Title: SAOUHSC_00367 L-cystine uptake protein TcyP in Staphylococcus aureus

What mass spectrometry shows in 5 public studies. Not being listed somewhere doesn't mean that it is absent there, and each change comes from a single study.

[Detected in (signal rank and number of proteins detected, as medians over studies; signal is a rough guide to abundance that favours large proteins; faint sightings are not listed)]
* cultured cells | no. 870 of 1600 (4 studies, 250 to 1100)

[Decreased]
* A549 cell infection environment vs TSB medium — ciprofloxacin-resistant Staphylococcus aureus (strain NCTC 8325 background) — 2.1× (n=3)
* A549 cell infection environment vs TSB medium — ciprofloxacin-sensitive Staphylococcus aureus (strain NCTC 8325 background) — 2.5× (n=3)
* monensin-resistant mutant 3 vs susceptible parent strain — Staphylococcus aureus USA300 JE2 strains grown in Mueller-Hinton broth — 1.8× (n=2)
* 3.13 µM I16 vs DMSO, stationary phase — Staphylococcus aureus NCTC 8325 cultures in stationary growth phase — 2.6× (n=3)